# Cathepsin B-like protease 3 (CATHB3), Arabidopsis thaliana

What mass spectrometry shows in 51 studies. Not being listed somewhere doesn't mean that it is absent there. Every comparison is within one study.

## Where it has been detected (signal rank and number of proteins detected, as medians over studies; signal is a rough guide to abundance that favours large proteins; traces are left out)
• seedling: #870 of 4300 (17 studies, middle half 730 to 2000)
• leaf epidermis (Arabidopsis thaliana with Fusarium graminearum): #840 of 3600 (1 study)
• leaf epidermis: #1200 of 3700 (1 study)
• leaf: #1000 of 2600 (11 studies, middle half 840 to 1300)
• cell suspension culture: #1500 of 4800 (1 study)
• root: #1500 of 4800 (7 studies, 330 to 4700)
• dry seed: #1200 of 2800 (1 study)
• whole plant: #1800 of 4600 (5 studies, 1200 to 3400)
• rosette: #1900 of 3100 (2 studies, 1200 to 2600)
• shoot: #2300 of 4400 (5 studies, 1900 to 4100)
• seed: #3100 of 7800 (1 study)

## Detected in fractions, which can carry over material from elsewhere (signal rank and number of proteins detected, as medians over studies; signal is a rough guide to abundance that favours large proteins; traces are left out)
• hypocotyl, cytosol: #260 of 2900 (1 study)
• leaf apoplast, apoplastic fluid (Arabidopsis thaliana with Albugo laibachii): #270 of 2000 (1 study)
• leaf apoplast, apoplastic fluid (Arabidopsis thaliana with Albugo candida): #270 of 2000 (1 study)
• leaf apoplast, apoplastic fluid: #360 of 1800 (1 study)
• seed, polysomes: #1100 of 6400 (1 study)

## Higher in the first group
• dry seeds of Arabidopsis thaliana | YFP-AFP2 overexpression vs dwa1 dwa2 double mutant, both in dwa1 dwa2 background | quantified only in YFP-AFP2 dwa1 dwa2 (n=3)
• rosette leaves of Arabidopsis thaliana Col-0 plants | combined high light and chilling stress (72 h) vs control conditions, in Col-0 | 2.6× (n=3)
• rosette leaves of hydroponically grown Arabidopsis thaliana Col-0 plants | iron deficiency vs control | 1.5× (n=4)
• rosette leaves of hydroponically grown Arabidopsis thaliana Col-0 plants | simultaneous copper and iron deficiency vs control | 1.8× (n=4)
• leaves of 28-day-old Arabidopsis thaliana plants | pNHP1 line vs wild type | 2.5× (n=3)
• leaves of 28-day-old Arabidopsis thaliana plants | pNHP2 line vs wild type | 3.2× (n=3)
• rosette leaves of 7-week-old Arabidopsis thaliana Col-0 plants grown in short days | gnat7 knockout vs wild type | 1.5× (n=4)
• seeds of Arabidopsis thaliana Col-0 | 26 h vs 6 h after imbibition | 12× (n=3)
• seeds of Arabidopsis thaliana accession Col-0 | imbibed (48 h) vs after-ripened seeds, monosomal fraction | 22× (n=3)
• seeds of Arabidopsis thaliana accession Col-0 | imbibed (48 h) vs freshly harvested seeds, polysomal fraction | 73× (n=3)
• seeds of Arabidopsis thaliana accession Cvi-0 | imbibed (48 h) vs after-ripened seeds, monosomal fraction | 8.8× (n=3)
• seedlings of Arabidopsis thaliana Col-0 | 150 mM NaCl for 2 days vs untreated, in Col-0 | 2.7× (n=3)
• 6-day-old Arabidopsis thaliana Col-0 seedlings | lincomycin vs untreated, in Col-0 | 3.1× (n=3)
• Arabidopsis thaliana cell suspension cultures | light-grown vs dark-grown | 1.7× (n=4)
• Arabidopsis thaliana Col-0 plants | carbon starvation vs control with carbon | 2× (n=4)
• Arabidopsis thaliana Col-0 plants | nitrogen starvation vs control with nitrogen | 2.6× (n=4)
• Arabidopsis thaliana plants | carbon starvation vs control with carbon, in atg5 knockout | 1.9× (n=4)
• Arabidopsis thaliana plants | nitrogen starvation vs control with nitrogen, in atg5 knockout | 2.9× (n=4); this study has 4 more such comparisons

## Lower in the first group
• seeds of Arabidopsis thaliana Col-0 | 72 h vs 48 h after imbibition | 2× (n=3)
• seeds of Arabidopsis thaliana accession Cvi-0 vs seeds of Arabidopsis thaliana accession Col-0 | Cvi-0 vs Col-0, imbibed seeds, monosomal fraction | 4.3× (n=3)
• seeds of Arabidopsis thaliana accession Cvi-0 vs seeds of Arabidopsis thaliana accession Col-0 | Cvi-0 vs Col-0, imbibed seeds, polysomal fraction | 11× (n=3)
• whole seedlings of Arabidopsis thaliana Col-0 grown 3 days in the dark | 48 h white light vs 0 h (etiolated) | 1.9× (n=3)
• whole seedlings of Arabidopsis thaliana Col-0 grown 3 days in the dark | 72 h white light vs 0 h (etiolated) | 2.5× (n=3)
• whole seedlings of Arabidopsis thaliana Col-0 grown 3 days in the dark | 96 h white light vs 0 h (etiolated) | 3.2× (n=3)

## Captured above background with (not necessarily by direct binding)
• biotin-labelled streptavidin pull-downs from transgenic Arabidopsis thaliana seedlings expressing nuclear TurboID-YFP | histone H2B-TurboID pull-down vs nuclear TurboID-YFP control | 5.1× (n=3)